GULP1 – PTB domain-containing engulfment adapter protein 1 in Homo sapiens (entries 1 to 176 of 352)

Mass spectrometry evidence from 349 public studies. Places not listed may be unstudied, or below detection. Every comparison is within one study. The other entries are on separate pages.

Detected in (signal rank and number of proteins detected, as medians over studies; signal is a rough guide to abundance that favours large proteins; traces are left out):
brain organoids (Homo sapiens with Oropouche virus)  no. 510 of 5200 (1 study)
MD55A3 cells  no. 870 of 7700 (1 study)
iPSC-derived midbrain progenitor cells  no. 950 of 6700 (1 study)
mesangial cells  no. 1000 of 6800 (1 study)
nasal secretions  no. 540 of 1400 (1 study)
articular chondrocytes  no. 1400 of 7200 (1 study)
hTERT RPE-1 cells  no. 1400 of 7100 (3 studies, 1300 to 3500)
retinal pigment epithelium  no. 1500 of 7100 (1 study)
HFFF2 cells  no. 1500 of 6700 (1 study)
fibroblasts  no. 1600 of 7000 (2 studies, 1300 to 1900)
RCC4 cells  no. 1600 of 6300 (1 study)
A549-ACE2 cells (Homo sapiens with Severe acute respiratory syndrome-related coronavirus)  no. 1500 of 5700 (1 study)
embryoid bodies  no. 1800 of 7200 (1 study)
HCCLM3 cells  no. 1700 of 5800 (1 study)
WM239A cells  no. 1900 of 7200 (1 study)
SKOV3-IP1 cells  no. 1800 of 6300 (1 study)
fibroblasts (Homo sapiens with Murine respirovirus)  no. 2000 of 7300 (1 study)
Hs 578T cells  no. 1800 of 5800 (1 study)
HFFF-TERT fibroblasts  no. 2000 of 6900 (2 studies, 1600 to 2300)
synovial membrane  no. 2000 of 7000 (1 study)
HFFF-TERT fibroblasts (Homo sapiens with Vaccinia virus)  no. 2000 of 6900 (2 studies, 1700 to 2400)
fibroblasts (Homo sapiens with Human betaherpesvirus 5)  no. 2000 of 6900 (1 study)
placental villi (Homo sapiens with Zika virus)  no. 1400 of 3200 (1 study)
podocytes  no. 1300 of 2900 (1 study)
kidney  no. 1700 of 4700 (2 studies, 1300 to 2100)
melanoma cells  no. 2200 of 7400 (1 study)
cytotrophoblast progenitor cells  no. 1400 of 2900 (1 study)
iPSC-derived retinal pigment epithelium  no. 2200 of 7600 (1 study)
placental villi  no. 1500 of 3200 (1 study)
ChiPS4 cells  no. 1600 of 3900 (1 study)
telencephalic organoids  no. 2000 of 5900 (1 study)
induced pluripotent stem cells  no. 2300 of 7500 (16 studies, middle half 1600 to 2900)
SNU-C5 cells (Homo sapiens with Escherichia coli)  no. 2600 of 9100 (1 study)
JHOC-5 cells  no. 2200 of 6900 (2 studies, 1700 to 2800)
proximal tubular epithelial cells  no. 2200 of 6400 (1 study)
kidney tubular epithelial cells  no. 2600 of 9200 (1 study)
SNU-C5 cells  no. 2500 of 8000 (1 study)
SK-MEL-28 cells  no. 2900 of 11000 (1 study)
Calu-3 cells (Homo sapiens with Severe acute respiratory syndrome coronavirus 2)  no. 2500 of 7400 (3 studies, 1300 to 4300)
brain microvascular endothelial cells  no. 1900 of 4500 (2 studies, 1800 to 2100)
infrarenal aorta  no. 1400 of 2300 (1 study)
iPSC-derived cardiomyocytes  no. 2700 of 8600 (2 studies, 2300 to 3200)
LNCaP cells  no. 2300 of 6300 (5 studies, 1500 to 4200)
embryonic stem cells  no. 2500 of 7100 (6 studies, 1200 to 3300)
femoral artery  no. 1800 of 3600 (1 study)
low-grade serous ovarian carcinoma cell lines  no. 2200 of 5500 (1 study)
HFFF-TERT fibroblasts (Homo sapiens with Human betaherpesvirus 5)  no. 2400 of 6200 (1 study)
U251 cells  no. 1800 of 3600 (1 study)
MDA-MB-468 cells  no. 3200 of 11000 (1 study)
astrocytes (Homo sapiens with Severe acute respiratory syndrome coronavirus 2)  no. 2300 of 5600 (1 study)
bronchial epithelial cells (Homo sapiens with Severe acute respiratory syndrome coronavirus 2)  no. 2300 of 5400 (1 study)
cartilage chondrocytes  no. 1700 of 3100 (1 study)
blastocyst  no. 2300 of 5800 (1 study)
bronchial epithelial cells  no. 2300 of 5500 (1 study)
LNCaP AI cells  no. 2600 of 6700 (1 study)
IMR-90 cells  no. 2700 of 7500 (1 study)
MRC-5 cells (Homo sapiens with Simian adenovirus Y25 with Severe acute respiratory syndrome coronavirus 2)  no. 2400 of 5900 (1 study)
induced hepatocytes  no. 2400 of 5900 (1 study)
Caki-2 cells  no. 1800 of 3300 (1 study)
TIG-3 cells  no. 2600 of 6700 (1 study)
A549-ACE2 cells  no. 2500 of 6000 (2 studies, 1500 to 3500)
H9 embryonic stem cells  no. 2200 of 4600 (1 study)
iPSC-derived astrocytes  no. 2700 of 6900 (2 studies, 2300 to 3100)
MRC-5 cells  no. 2500 of 5900 (1 study)
pancreatic tumor  no. 3000 of 8200 (2 studies, 2700 to 3200)
muscle-tendon tissue  no. 1800 of 3000 (1 study)
bronchial epithelial cells (Homo sapiens with Severe acute respiratory syndrome-related coronavirus)  no. 2500 of 5400 (1 study)
sperm  no. 2400 of 5000 (3 studies, 940 to 3900)
Calu-3 cells  no. 2900 of 7400 (2 studies, 1300 to 4500)
BT-20 cells  no. 3000 of 8100 (1 study)
A549-ACE2 cells (Homo sapiens with Severe acute respiratory syndrome coronavirus 2)  no. 2600 of 6000 (2 studies, 1500 to 3700)
iPS cells  no. 2900 of 7100 (2 studies, 2700 to 3000)
HFF-1 cells (Homo sapiens with Monkeypox virus)  no. 1900 of 3000 (1 study)
Ishikawa cells  no. 2100 of 3900 (1 study)
iPSC-derived astrocytes (Homo sapiens with JC polyomavirus)  no. 3000 of 7600 (1 study)
VCaP cells  no. 2900 of 7100 (1 study)
MOLM-13 cells  no. 2100 of 3800 (1 study)
kidney tubulointerstitium  no. 2800 of 6800 (1 study)
RH36 cells  no. 2200 of 4300 (1 study)
SK-OV-3 cells  no. 2300 of 4400 (2 studies, 1500 to 3100)
A549 cells (Homo sapiens with Simian adenovirus Y25 with Severe acute respiratory syndrome coronavirus 2)  no. 2800 of 6400 (1 study)
SU.86.86 cells  no. 3100 of 7900 (1 study)
cardiac fibroblasts  no. 2200 of 3900 (1 study)
MelJuSo cells  no. 2900 of 6700 (1 study)
dermal fibroblasts  no. 2700 of 5800 (2 studies, 1600 to 3700)
iPSC-derived cardiomyocyte differentiation culture  no. 2300 of 4400 (1 study)
stem cell-derived cerebral organoids  no. 2700 of 5600 (1 study)
breast  no. 3000 of 7300 (1 study)
Huh7 cells  no. 3100 of 7400 (7 studies, 1900 to 4800)
brainstem organoids  no. 2000 of 3000 (1 study)
astrocytes  no. 2700 of 5600 (1 study)
KM12C cells  no. 3000 of 6800 (1 study)
thoracic aorta  no. 3000 of 6800 (1 study)
neural progenitor cells  no. 3100 of 7300 (3 studies, 2800 to 4600)
A549 cells (Homo sapiens with Influenza A virus)  no. 3100 of 7100 (4 studies, 2100 to 3700)
HFFF2 cells (Homo sapiens with Human betaherpesvirus 5)  no. 3000 of 6800 (1 study)
SH-SY5Y cells  no. 3500 of 8900 (6 studies, 2600 to 6200)
lung  no. 3400 of 8300 (2 studies, 3100 to 3600)
AC16 cells (Homo sapiens with Severe acute respiratory syndrome coronavirus 2)  no. 2400 of 4400 (1 study)
adrenal gland  no. 3100 of 6900 (2 studies, 2300 to 3900)
testis  no. 2900 of 5700 (1 study)
HK-2 cells  no. 2600 of 4600 (2 studies, 2000 to 3100)
PSN1 cells  no. 3600 of 8900 (1 study)
HSMM-C3 cells  no. 2400 of 4100 (1 study)
cerebral organoids  no. 3200 of 7200 (4 studies, 2700 to 3600)
HPAF-II cells  no. 2700 of 4900 (1 study)
A549-hACE2 cells  no. 3200 of 6700 (1 study)
1321N1 cells  no. 4000 of 11000 (1 study)
A549 cells  no. 3300 of 7300 (18 studies, middle half 2600 to 4000)
SK-N-BE(2) cells  no. 3000 of 6000 (1 study)
RD cells  no. 3400 of 7700 (2 studies, 2700 to 4200)
prostate cancer organoids  no. 3300 of 7100 (1 study)
renal proximal tubular epithelial cells (Homo sapiens with BK polyomavirus)  no. 3400 of 7500 (1 study)
A549-hACE2 cells (Homo sapiens with Severe acute respiratory syndrome coronavirus 2)  no. 3200 of 6700 (1 study)
renal proximal tubular epithelial cells  no. 3500 of 7500 (1 study)
cancer cell lines  no. 3400 of 7300 (1 study)
T24 cells  no. 3500 of 7700 (2 studies, 2600 to 4500)
H441 cells  no. 3500 of 7600 (3 studies, 2000 to 3600)
SK-N-SH cells (Homo sapiens with Severe acute respiratory syndrome coronavirus 2)  no. 2800 of 4600 (1 study)
HFF-1 cells  no. 3000 of 5400 (3 studies, 1800 to 4500)
astrocytes (Homo sapiens with Human immunodeficiency virus 1 with Severe acute respiratory syndrome coronavirus 2)  no. 3000 of 5600 (1 study)
MDA-MB-231 cells  no. 3900 of 9300 (5 studies, 3700 to 6000)
PANC-1 cells  no. 3500 of 7200 (4 studies, 3400 to 4600)
skin fibroblasts  no. 3300 of 6500 (2 studies, 2100 to 4500)
SK-MEL-147 cells  no. 3700 of 8000 (1 study)
BJ-5ta cells  no. 3300 of 6400 (1 study)
HPAC cells  no. 3300 of 6100 (1 study)
SK-MEL-2 cells  no. 3700 of 8000 (1 study)
PC-3 cells  no. 3500 of 6900 (5 studies, 2400 to 4700)
HFFF-TERT fibroblasts (Homo sapiens with human cytomegalovirus)  no. 3200 of 5800 (1 study)
fibroblasts (Homo sapiens with human cytomegalovirus)  no. 3400 of 6600 (1 study)
esophagus  no. 2900 of 4700 (2 studies, 2300 to 3500)
C-28/I2 cells  no. 2600 of 3800 (1 study)
colon organoids  no. 3700 of 7500 (1 study)
NCI-H2030 cells  no. 3400 of 6500 (2 studies, 3400 to 3500)
HCT116 cells  no. 3600 of 7000 (12 studies, middle half 3300 to 4000)
AsPC-1 cells  no. 3500 of 6700 (1 study)
A375 cells  no. 3400 of 6200 (9 studies, middle half 2800 to 3700)
A549 cells (Homo sapiens with Human adenovirus C serotype 5)  no. 3300 of 5600 (1 study)
BLM cells  no. 3800 of 7700 (1 study)
kidney organoids  no. 2800 of 4200 (1 study)
soleus muscle  no. 3300 of 5800 (1 study)
carotid atherosclerotic plaque  no. 2900 of 4400 (1 study)
foreskin fibroblasts  no. 3700 of 7200 (1 study)
Panc 10.05 cells  no. 3300 of 5500 (1 study)
22Rv1 cells  no. 3400 of 6000 (3 studies, 3400 to 3900)
SW480 cells  no. 3900 of 7700 (2 studies, 2900 to 4900)
RPE1 cells  no. 3200 of 5100 (2 studies)
LX-2 cells  no. 3800 of 7300 (2 studies, 3500 to 4100)
A-498 cells  no. 3900 of 7400 (1 study)
MFM223 and MDA-MB-231 cells  no. 3800 of 6900 (1 study)
colon cancer cells  no. 3600 of 6100 (1 study)
SNU-423 cells  no. 3700 of 6600 (1 study)
HAP1 cells  no. 4000 of 7600 (5 studies, 3400 to 5800)
JJN-3 cells  no. 4200 of 8400 (1 study)
right atrium  no. 3300 of 5200 (1 study)
DLD-1 cells  no. 3700 of 6600 (3 studies, 1700 to 4300)
iPSC-derived cardiac cells  no. 3800 of 6800 (1 study)
LS180 cells  no. 4800 of 11000 (1 study)
A375R cells  no. 3500 of 5600 (1 study)
Flp-In T-REx 293 cells  no. 4200 of 8300 (1 study)
trophoblast stem cells  no. 3300 of 5200 (2 studies, 3000 to 3700)
HEK293 cells  no. 4000 of 7500 (11 studies, middle half 3400 to 4900)
intestinal organoid monolayers (Homo sapiens with microbial community)  no. 3700 of 6300 (1 study)
iPSC-derived neurons  no. 3900 of 6900 (3 studies, 2500 to 4600)
lentoid bodies  no. 4400 of 8700 (1 study)
kidney cortex  no. 3700 of 6200 (1 study)
RKO cells  no. 4000 of 7000 (1 study)
lung microvascular endothelial cells  no. 3200 of 4600 (1 study)
KURAMOCHI cells  no. 3400 of 5100 (1 study)
LS174T cells  no. 3700 of 6000 (1 study)
1BR3-hTERT cells  no. 4100 of 7400 (1 study)
HT-29 cells  no. 4400 of 8300 (2 studies, 3200 to 5500)
HEK293 Flp-In cells  no. 4400 of 8400 (1 study)
HFF-1 cells (Homo sapiens with Human betaherpesvirus 5)  no. 3400 of 5100 (1 study)
MCF7 cells  no. 4300 of 7600 (5 studies, 3600 to 5500)